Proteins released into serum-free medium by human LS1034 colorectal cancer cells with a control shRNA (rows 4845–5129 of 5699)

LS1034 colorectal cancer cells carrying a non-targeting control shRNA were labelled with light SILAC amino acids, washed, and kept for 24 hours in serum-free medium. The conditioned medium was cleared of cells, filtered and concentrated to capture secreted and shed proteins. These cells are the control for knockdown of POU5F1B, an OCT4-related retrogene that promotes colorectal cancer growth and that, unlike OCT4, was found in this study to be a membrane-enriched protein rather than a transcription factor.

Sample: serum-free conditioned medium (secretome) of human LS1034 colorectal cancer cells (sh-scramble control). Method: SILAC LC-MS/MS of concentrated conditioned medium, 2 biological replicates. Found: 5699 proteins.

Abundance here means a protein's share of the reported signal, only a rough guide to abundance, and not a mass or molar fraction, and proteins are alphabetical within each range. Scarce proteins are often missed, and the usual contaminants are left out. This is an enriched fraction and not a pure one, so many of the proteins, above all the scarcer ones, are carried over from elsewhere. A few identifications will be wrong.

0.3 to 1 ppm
ABAT – 4-aminobutyrate aminotransferase, mitochondrial [usual location: mitochondrion]
ABCA2 – ATP-binding cassette sub-family A member 2 [usual location: endosome membrane and lysosome]
ABCA5 – Cholesterol transporter ABCA5 [usual location: Golgi and lysosome]
ABHD17B – Alpha/beta hydrolase domain-containing protein 17B [usual location: cell membrane and recycling endosome membrane]
ACSL4 – Long-chain-fatty-acid--CoA ligase 4 [usual location: mitochondrion and peroxisome]
ACTR5 – Actin-related protein 5 [usual location: nucleus and cytoplasm]
AFG3L2 – Mitochondrial inner membrane m-AAA protease component AFG3L2 [usual location: mitochondrion]
AGPS – Alkyldihydroxyacetonephosphate synthase, peroxisomal [usual location: peroxisome]
AHNAK2 – Protein AHNAK2 [usual location: nucleus]
AKAP17A – A-kinase anchor protein 17A [usual location: nucleus]
AKTIP – AKT-interacting protein [usual location: cytoplasm and cell membrane]
ALG9 – Alpha-1,2-mannosyltransferase ALG9 [usual location: endoplasmic reticulum]
AMACR – Alpha-methylacyl-CoA racemase [usual location: peroxisome and mitochondrion]
ANAPC5 – Anaphase-promoting complex subunit 5 [usual location: nucleus and cytoplasm]
APMAP – Adipocyte plasma membrane-associated protein [usual location: membrane]
APOBEC3C – DNA dC->dU-editing enzyme APOBEC-3C [usual location: nucleus and cytoplasm]
ARB2A – Cotranscriptional regulator ARB2A [usual location: nucleus and cytoplasm]
ARHGAP39 – Rho GTPase-activating protein 39 [usual location: nucleus]
ARMC1 – Armadillo repeat-containing protein 1 [usual location: cytoplasm and mitochondrion]
ARMCX3 – Armadillo repeat-containing X-linked protein 3 [usual location: mitochondrion and cytoplasm]
ARSD – Arylsulfatase D
ATAD1 – Outer mitochondrial transmembrane helix translocase [usual location: mitochondrion and peroxisome]
ATG101 – Autophagy-related protein 101 [usual location: cytoplasm and preautophagosomal structure]
ATM – Serine-protein kinase ATM [usual location: nucleus and cytoplasmic vesicle]
AUP1 – Lipid droplet-regulating VLDL assembly factor AUP1 [usual location: endoplasmic reticulum and lipid droplet]
AURKA – Aurora kinase A [usual location: cytoplasm and cytoskeleton]
BAZ1B – Tyrosine-protein kinase BAZ1B [usual location: nucleus]
BCR – Breakpoint cluster region protein [usual location: postsynaptic density and cell projection]
BLTP2 – Bridge-like lipid transfer protein family member 2 [usual location: cell membrane and endoplasmic reticulum]
BMP2K – BMP-2-inducible protein kinase [usual location: nucleus]
BPGM – Bisphosphoglycerate mutase
BRD9 – Bromodomain-containing protein 9 [usual location: nucleus]
C15orf39 – Uncharacterized protein C15orf39
CA6 – Carbonic anhydrase 6 [usual location: secreted]
CACTIN – Splicing factor Cactin [usual location: nucleus and cytoplasm]
CADPS – Calcium-dependent secretion activator 1 [usual location: synapse and cytoplasmic vesicle]
CARS2 – Probable cysteine--tRNA ligase, mitochondrial [usual location: mitochondrion]
CCNDBP1 – Cyclin-D1-binding protein 1 [usual location: cytoplasm and nucleus]
CDX1 – Homeobox protein CDX-1 [usual location: nucleus]
CEACAM21 – Cell adhesion molecule CEACAM21 [usual location: membrane]
CENPC – Centromere protein C [usual location: nucleus and chromosome]
CEP120 – Centrosomal protein of 120 kDa [usual location: cytoplasm and cytoskeleton]
CEP170 – Centrosomal protein of 170 kDa [usual location: cytoplasm and cytoskeleton]
CEP250 – Centrosome-associated protein CEP250 [usual location: cytoplasm and perinuclear region]
CFAP43 – Cilia- and flagella-associated protein 43 [usual location: cell projection and cilium]
CHD1L – Chromodomain-helicase-DNA-binding protein 1-like [usual location: nucleus and chromosome]
CHMP6 – Charged multivesicular body protein 6 [usual location: endomembrane system and endosome membrane]
CHSY1 – Chondroitin sulfate synthase 1 [usual location: Golgi and secreted]
CIC – Protein capicua homolog [usual location: nucleus]
CLCN7 – H(+)/Cl(-) exchange transporter 7 [usual location: lysosome]
CLEC16A – Protein CLEC16A [usual location: endosome membrane and lysosome]
CLPP – ATP-dependent Clp protease proteolytic subunit, mitochondrial [usual location: mitochondrion]
COG4 – Conserved oligomeric Golgi complex subunit 4 [usual location: cytoplasm and cytosol]
COL6A3 – Collagen alpha-3(VI) chain [usual location: secreted and extracellular space]
CPSF4 – Cleavage and polyadenylation specificity factor subunit 4 [usual location: nucleus]
CRADD – Death domain-containing protein CRADD [usual location: cytoplasm and nucleus]
CSPG4 – Chondroitin sulfate proteoglycan 4 [usual location: cell membrane and apical cell membrane]
CTC1 – CST complex subunit CTC1 [usual location: nucleus and chromosome]
CYB5R4 – Cytochrome b5 reductase 4 [usual location: endoplasmic reticulum]
DDA1 – DET1- and DDB1-associated protein 1
DDX55 – ATP-dependent RNA helicase DDX55 [usual location: nucleus and nucleoplasm]
DHX8 – ATP-dependent RNA helicase DHX8 [usual location: nucleus]
DNAAF2 – Protein kintoun [usual location: cytoplasm and dynein axonemal particle]
DNAJB14 – DnaJ homolog subfamily B member 14 [usual location: endoplasmic reticulum and nucleus]
DNAJC10 – DnaJ homolog subfamily C member 10 [usual location: endoplasmic reticulum]
DNAJC7 – DnaJ homolog subfamily C member 7 [usual location: cytoplasm and nucleus]
DNASE1L1 – Deoxyribonuclease-1-like 1 [usual location: endoplasmic reticulum]
DOK1 – Docking protein 1 [usual location: cytoplasm and nucleus]
DRG2 – Developmentally-regulated GTP-binding protein 2 [usual location: nucleus and cytoplasm]
DSCC1 – Sister chromatid cohesion protein DCC1 [usual location: nucleus]
EBNA1BP2 – Probable rRNA-processing protein EBP2 [usual location: nucleus and nucleolus]
EDA – Ectodysplasin-A [usual location: cell membrane and secreted]
EHBP1 – EH domain-binding protein 1 [usual location: cytoplasm and membrane]
EHHADH – Peroxisomal bifunctional enzyme [usual location: peroxisome]
EIF2B4 – Translation initiation factor eIF2B subunit delta [usual location: cytoplasm and cytosol]
ERC2 – ERC protein 2 [usual location: cytoplasm and synapse]
ERCC6 – DNA excision repair protein ERCC-6 [usual location: nucleus and chromosome]
EXD2 – Exonuclease 3'-5' domain-containing protein 2 [usual location: mitochondrion and nucleus]
EXOC4 – Exocyst complex component 4 [usual location: midbody and midbody ring]
EXOC8 – Exocyst complex component 8 [usual location: cytoplasm and perinuclear region]
EXOSC1 – Exosome complex component CSL4 [usual location: nucleus and nucleolus]
EXOSC3 – Exosome complex component RRP40 [usual location: cytoplasm and nucleus]
FAM234B – Protein FAM234B [usual location: membrane and Golgi]
FBXO7 – F-box only protein 7 [usual location: cytoplasm and nucleus]
FBXW2 – F-box/WD repeat-containing protein 2
FEZ2 – Fasciculation and elongation protein zeta-2
FGFR1OP2 – FGFR1 oncogene partner 2 [usual location: cytoplasm]
FSAF1 – 40S small subunit processome assembly factor 1 [usual location: chromosome and nucleus]
FUOM – Fucose mutarotase
GAB1 – GRB2-associated-binding protein 1
GDAP2 – Ganglioside-induced differentiation-associated protein 2
GFER – FAD-linked sulfhydryl oxidase ALR [usual location: mitochondrion and cytoplasm]
GK5 – Glycerol kinase 5 [usual location: cytoplasm]
GNAI3 – Guanine nucleotide-binding protein G(i) subunit alpha-3 [usual location: cytoplasm and cell membrane]
GPN3 – GPN-loop GTPase 3
GTF3C5 – General transcription factor 3C polypeptide 5 [usual location: nucleus]
GZF1 – GDNF-inducible zinc finger protein 1 [usual location: cytoplasm and nucleus]
H2AX/H2AC1 – Histone H2AX [usual location: nucleus and chromosome]
HACL1 – 2-hydroxyacyl-CoA lyase 1 [usual location: peroxisome]
HAUS4 – HAUS augmin-like complex subunit 4 [usual location: cytoplasm and cytoskeleton]
HEATR3 – HEAT repeat-containing protein 3
HEATR5B – HEAT repeat-containing protein 5B [usual location: cytoplasm and perinuclear region]
HPS3 – BLOC-2 complex member HPS3 [usual location: cytoplasm and cytosol]
HSD17B11 – Estradiol 17-beta-dehydrogenase 11 [usual location: endoplasmic reticulum and lipid droplet]
HSPB8 – Heat shock protein beta-8 [usual location: cytoplasm and nucleus]
IDH3G – Isocitrate dehydrogenase [NAD] subunit gamma, mitochondrial [usual location: mitochondrion]
IFIH1 – Interferon-induced helicase C domain-containing protein 1 [usual location: cytoplasm and nucleus]
IFNAR1 – Interferon alpha/beta receptor 1 [usual location: cell membrane and late endosome]
INPP4A – Inositol polyphosphate-4-phosphatase type I A [usual location: early endosome membrane and recycling endosome membrane]
INTS5 – Integrator complex subunit 5 [usual location: nucleus and cytoplasm]
IQSEC1 – IQ motif and SEC7 domain-containing protein 1 [usual location: cytoplasm and nucleus]
IRF2BPL – Probable E3 ubiquitin-protein ligase IRF2BPL [usual location: nucleus]
IRF9 – Interferon regulatory factor 9 [usual location: cytoplasm and nucleus]
ISCA2 – Iron-sulfur cluster assembly 2 homolog, mitochondrial [usual location: mitochondrion]
KDM4A – Lysine-specific demethylase 4A [usual location: nucleus]
KDM5C – Lysine-specific demethylase 5C [usual location: nucleus]
KDM6A – Lysine-specific demethylase 6A [usual location: nucleus]
KHDC4 – KH homology domain-containing protein 4 [usual location: nucleus and cytoplasm]
KHDRBS3 – KH domain-containing, RNA-binding, signal transduction-associated protein 3 [usual location: nucleus]
KIF2B – Kinesin-like protein KIF2B [usual location: cytoplasm and cytoskeleton]
KIF2C – Kinesin-like protein KIF2C [usual location: cytoplasm and cytoskeleton]
KLHL12 – Kelch-like protein 12 [usual location: cytoplasmic vesicle and copii-coated vesicle]
L3MBTL2 – Lethal(3)malignant brain tumor-like protein 2 [usual location: nucleus]
LETM1 – Mitochondrial proton/calcium exchanger protein [usual location: mitochondrion]
LIMCH1 – LIM and calponin homology domains-containing protein 1 [usual location: cytoplasm and cytoskeleton]
LOXL4 – Lysyl oxidase homolog 4 [usual location: secreted and extracellular space]
LRRC41 – Leucine-rich repeat-containing protein 41
MAFG – Transcription factor MafG [usual location: nucleus]
MAGED2 – Melanoma-associated antigen D2
MAP2K4 – Dual specificity mitogen-activated protein kinase kinase 4 [usual location: cytoplasm and nucleus]
MAP4K3 – Mitogen-activated protein kinase kinase kinase kinase 3
MAP7D1 – MAP7 domain-containing protein 1 [usual location: cytoplasm and cytoskeleton]
MARVELD3 – MARVEL domain-containing protein 3 [usual location: membrane and cell junction]
MAZ – Myc-associated zinc finger protein [usual location: nucleus]
MB21D2 – Nucleotidyltransferase MB21D2
MECP2 – Methyl-CpG-binding protein 2 [usual location: nucleus]
MED17 – Mediator of RNA polymerase II transcription subunit 17 [usual location: nucleus]
MED18 – Mediator of RNA polymerase II transcription subunit 18 [usual location: nucleus]
MED21 – Mediator of RNA polymerase II transcription subunit 21 [usual location: nucleus]
MED8 – Mediator of RNA polymerase II transcription subunit 8 [usual location: nucleus]
MEGF6 – Multiple epidermal growth factor-like domains protein 6 [usual location: secreted]
METAP1D – Methionine aminopeptidase 1D, mitochondrial [usual location: mitochondrion]
METRN – Meteorin [usual location: secreted]
MEX3D – RNA-binding protein MEX3D [usual location: cytoplasm and nucleus]
MID1 – E3 ubiquitin-protein ligase Midline-1 [usual location: cytoplasm and cytoskeleton]
MLH1 – DNA mismatch repair protein Mlh1 [usual location: nucleus and chromosome]
MLLT10 – Protein AF-10 [usual location: nucleus]
MRPS16 – Small ribosomal subunit protein bS16m [usual location: mitochondrion]
MSANTD2 – Myb/SANT-like DNA-binding domain-containing protein 2
MT-CO2 – Cytochrome c oxidase subunit 2 [usual location: mitochondrion]
MTCP1 – Protein p13 MTCP-1
MTHFD2 – Bifunctional methylenetetrahydrofolate dehydrogenase/cyclohydrolase, mitochondrial [usual location: mitochondrion]
MUC16 – Mucin-16 [usual location: cell membrane and secreted]
NDST2 – Bifunctional heparan sulfate N-deacetylase/N-sulfotransferase 2 [usual location: Golgi]
NDUFA13 – NADH dehydrogenase [ubiquinone] 1 alpha subcomplex subunit 13 [usual location: mitochondrion and nucleus]
NOP10 – H/ACA ribonucleoprotein complex subunit 3 [usual location: nucleus and nucleolus]
NSMCE1 – Non-structural maintenance of chromosomes element 1 homolog [usual location: nucleus and chromosome]
NUFIP1 – FMR1-interacting protein NUFIP1 [usual location: nucleus]
NVL – Nuclear valosin-containing protein-like [usual location: nucleus and nucleoplasm]
OARD1 – ADP-ribose glycohydrolase OARD1 [usual location: nucleus and nucleoplasm]
OS9 – Protein OS-9 [usual location: endoplasmic reticulum]
P4HA2 – Prolyl 4-hydroxylase subunit alpha-2 [usual location: endoplasmic reticulum]
PABPC3 – Polyadenylate-binding protein 3 [usual location: cytoplasm]
PAK1IP1 – p21-activated protein kinase-interacting protein 1 [usual location: nucleus and nucleolus]
PALS2 – Protein PALS2 [usual location: membrane]
PAXIP1 – PAX-interacting protein 1 [usual location: nucleus and chromosome]
PHF3 – PHD finger protein 3
PI4KB – Phosphatidylinositol 4-kinase beta [usual location: endomembrane system and mitochondrion]
PINX1 – PIN2/TERF1-interacting telomerase inhibitor 1 [usual location: nucleus and nucleolus]
PITPNM1 – Membrane-associated phosphatidylinositol transfer protein 1 [usual location: cytoplasm and Golgi]
PKN1 – Serine/threonine-protein kinase N1 [usual location: cytoplasm and nucleus]
PKN2 – Serine/threonine-protein kinase N2 [usual location: cytoplasm and nucleus]
PLEKHM2 – Pleckstrin homology domain-containing family M member 2 [usual location: cytoplasm and lysosome]
PLPP6 – Polyisoprenoid diphosphate/phosphate phosphohydrolase PLPP6 [usual location: endoplasmic reticulum and nucleus]
PMVK – Phosphomevalonate kinase [usual location: cytoplasm and cytosol]
POGK – Pogo transposable element with KRAB domain [usual location: nucleus]
POLD3 – DNA polymerase delta subunit 3 [usual location: cytoplasm and nucleus]
POLR1E – DNA-directed RNA polymerase I subunit RPA49 [usual location: nucleus and nucleolus]
POLR2J/POLR2J3/POLR2J2 – DNA-directed RNA polymerase II subunit RPB11-a [usual location: nucleus]
PON2 – Serum paraoxonase/arylesterase 2 [usual location: membrane]
PRAG1 – Inactive tyrosine-protein kinase PRAG1 [usual location: cytoplasm and cell junction]
PRKD2 – Serine/threonine-protein kinase D2 [usual location: cytoplasm and cell membrane]
PROS1 – Vitamin K-dependent protein S [usual location: secreted]
PRXL2B – Prostamide/prostaglandin F synthase [usual location: cytoplasm and cytosol]
PTHLH – Parathyroid hormone-related protein [usual location: secreted and cytoplasm]
PTPN13 – Tyrosine-protein phosphatase non-receptor type 13 [usual location: cytoplasm and cytoskeleton]
PWWP2A – PWWP domain-containing protein 2A [usual location: nucleus]
PYGM – Glycogen phosphorylase, muscle form
PYROXD1 – Pyridine nucleotide-disulfide oxidoreductase domain-containing protein 1 [usual location: nucleus and cytoplasm]
RAB20 – Ras-related protein Rab-20 [usual location: Golgi and cytoplasmic vesicle]
RAB5A – Ras-related protein Rab-5A [usual location: cell membrane and early endosome membrane]
RAD51 – DNA repair protein RAD51 homolog 1 [usual location: nucleus and cytoplasm]
RAF1 – RAF proto-oncogene serine/threonine-protein kinase [usual location: cytoplasm and cell membrane]
RAI14 – Ankycorbin [usual location: cytoplasm and cytoskeleton]
RALBP1 – RalA-binding protein 1 [usual location: cell membrane and cytoplasm]
RANBP9 – Ran-binding protein 9 [usual location: cytoplasm and nucleus]
RAPH1 – Ras-associated and pleckstrin homology domains-containing protein 1 [usual location: cell membrane and cell projection]
RASA2 – Ras GTPase-activating protein 2 [usual location: cytoplasm and perinuclear region]
RBBP8NL – RBBP8 N-terminal-like protein
RBM7 – RNA-binding protein 7 [usual location: nucleus and nucleoplasm]
RBSN – Rabenosyn-5 [usual location: cell membrane and early endosome membrane]
REEP3 – Receptor expression-enhancing protein 3 [usual location: endoplasmic reticulum]
RELN – Reelin [usual location: secreted and extracellular space]
REPIN1 – DNA-binding protein REPIN1 [usual location: nucleus and cytoplasm]
RFC4 – Replication factor C subunit 4 [usual location: nucleus]
RFLNA – Refilin-A [usual location: cytoplasm and cytoskeleton]
RNPC3 – RNA-binding region-containing protein 3 [usual location: nucleus]
RPS6KA1 – Ribosomal protein S6 kinase alpha-1 [usual location: nucleus and cytoplasm]
RREB1 – Ras-responsive element-binding protein 1 [usual location: nucleus]
RTTN – Rotatin [usual location: cytoplasm and cytoskeleton]
RUFY2 – RUN and FYVE domain-containing protein 2 [usual location: nucleus]
SARAF – Store-operated calcium entry-associated regulatory factor [usual location: endoplasmic reticulum]
SASS6 – Spindle assembly abnormal protein 6 homolog [usual location: cytoplasm and cytoskeleton]
SCPEP1 – Retinoid-inducible serine carboxypeptidase [usual location: secreted]
SEL1L – Protein sel-1 homolog 1 [usual location: endoplasmic reticulum]
SERPINB2 – Plasminogen activator inhibitor 2 [usual location: cytoplasm and secreted]
SH3YL1 – SH3 domain-containing YSC84-like protein 1
SHOC2 – Leucine-rich repeat protein SHOC-2 [usual location: cytoplasm and nucleus]
SIN3B – Paired amphipathic helix protein Sin3b [usual location: nucleus]
SIPA1L1 – Signal-induced proliferation-associated 1-like protein 1 [usual location: cytoplasm and cytoskeleton]
SLC25A1 – Tricarboxylate transport protein, mitochondrial [usual location: mitochondrion]
SLC27A4 – Long-chain fatty acid transport protein 4 [usual location: endoplasmic reticulum]
SLC29A1 – Equilibrative nucleoside transporter 1 [usual location: basolateral cell membrane and apical cell membrane]
SLC30A1 – Proton-coupled zinc antiporter SLC30A1 [usual location: cell membrane and basolateral cell membrane]
SLC35A4 – SLC35A4 upstream open reading frame protein [usual location: mitochondrion]
SLC35B2 – Adenosine 3'-phospho 5'-phosphosulfate transporter 1 [usual location: Golgi]
SLC9A6 – Sodium/hydrogen exchanger 6 [usual location: endosome membrane and recycling endosome membrane]
SLFN5 – Schlafen family member 5
SPATS2 – Spermatogenesis-associated serine-rich protein 2 [usual location: cytoplasm]
SPC24 – Kinetochore protein Spc24 [usual location: nucleus and chromosome]
SRCAP – Helicase SRCAP [usual location: nucleus]
SRPX – Sushi repeat-containing protein SRPX [usual location: cell surface]
ST3GAL2 – CMP-N-acetylneuraminate-beta-galactosamide-alpha-2,3-sialyltransferase 2 [usual location: Golgi and secreted]
STAU2 – Double-stranded RNA-binding protein Staufen homolog 2 [usual location: cytoplasm and nucleus]
STC2 – Stanniocalcin-2 [usual location: secreted]
STX5 – Syntaxin-5 [usual location: endoplasmic reticulum and Golgi]
SUMF1 – Formylglycine-generating enzyme [usual location: endoplasmic reticulum]
SURF6 – Surfeit locus protein 6 [usual location: nucleus and nucleoplasm]
SYT1 – Synaptotagmin-1 [usual location: cytoplasmic vesicle and secretory vesicle membrane]
TADA3 – Transcriptional adapter 3 [usual location: nucleus]
TASOR2 – Protein TASOR 2
TCEAL1 – Transcription elongation factor A protein-like 1 [usual location: nucleus]
TCEAL4/TCEAL2 – Transcription elongation factor A protein-like 4 [usual location: nucleus]
TCF12 – Transcription factor 12 [usual location: nucleus]
TCIRG1 – V-type proton ATPase 116 kDa subunit a 3 [usual location: membrane]
TDRD3 – Tudor domain-containing protein 3 [usual location: cytoplasm and nucleus]
TEAD3 – Transcriptional enhancer factor TEF-5 [usual location: nucleus]
TENT4B – Terminal nucleotidyltransferase 4B [usual location: nucleus and nucleolus]
TGFBRAP1 – Transforming growth factor-beta receptor-associated protein 1 [usual location: cytoplasm and early endosome]
THUMPD3 – tRNA (guanine(6)-N(2))-methyltransferase THUMP3 [usual location: cytoplasm]
TIMELESS – Protein timeless homolog [usual location: nucleus and chromosome]
TIMM10 – Mitochondrial import inner membrane translocase subunit Tim10 [usual location: mitochondrion]
TLE4/TLE1 – Transducin-like enhancer protein 4 [usual location: nucleus]
TLE5 – TLE family member 5 [usual location: nucleus]
TOM1 – Target of Myb1 membrane trafficking protein [usual location: cytoplasm and endosome membrane]
TPBG – Trophoblast glycoprotein [usual location: cell membrane]
TRAF3 – TNF receptor-associated factor 3 [usual location: cytoplasm and endosome]
TRAF5 – TNF receptor-associated factor 5 [usual location: cytoplasm and cytosol]
TRAPPC1 – Trafficking protein particle complex subunit 1 [usual location: Golgi and endoplasmic reticulum]
TRAPPC5 – Trafficking protein particle complex subunit 5 [usual location: Golgi and endoplasmic reticulum]
TRAPPC6A – Trafficking protein particle complex subunit 6A [usual location: Golgi and endoplasmic reticulum]
TRIM5 – Tripartite motif-containing protein 5 [usual location: cytoplasm and nucleus]
TSC1 – Hamartin [usual location: lysosome and cytoplasm]
TSC22D4 – TSC22 domain family protein 4 [usual location: nucleus and cytoplasm]
TXNDC15 – Thioredoxin domain-containing protein 15 [usual location: cell projection and cilium membrane]
TXNIP – Thioredoxin-interacting protein [usual location: cytoplasm and nucleus]
UBAP1 – Ubiquitin-associated protein 1 [usual location: cytoplasm and cytosol]
UPP1 – Uridine phosphorylase 1
URGCP – Up-regulator of cell proliferation [usual location: cytoplasm and nucleus]
VPS50 – Syndetin [usual location: recycling endosome and membrane]
WDR18 – WD repeat-containing protein 18 [usual location: nucleus and nucleolus]
WDR3 – WD repeat-containing protein 3 [usual location: nucleus and nucleolus]
XRN1 – 5'-3' exoribonuclease 1 [usual location: cytoplasm]
YJU2 – Splicing factor YJU2 [usual location: nucleus]
YPEL5 – Protein yippee-like 5 [usual location: nucleus and cytoplasm]
ZC2HC1A – Zinc finger C2HC domain-containing protein 1A
ZMYM3 – Zinc finger MYM-type protein 3 [usual location: nucleus]
ZNF280C – Zinc finger protein 280C [usual location: nucleus]
ZNF330 – Zinc finger protein 330 [usual location: nucleus and nucleolus]
ZNF48 – Zinc finger protein 48 [usual location: nucleus]
ZNF512 – Zinc finger protein 512 [usual location: nucleus]
ZNF593 – Zinc finger protein 593 [usual location: nucleus and nucleolus]
ZNF608 – Zinc finger protein 608
ZNF703 – Zinc finger protein 703 [usual location: nucleus and cytoplasm]
ZRANB1 – Ubiquitin thioesterase ZRANB1 [usual location: cytoplasm and nucleus]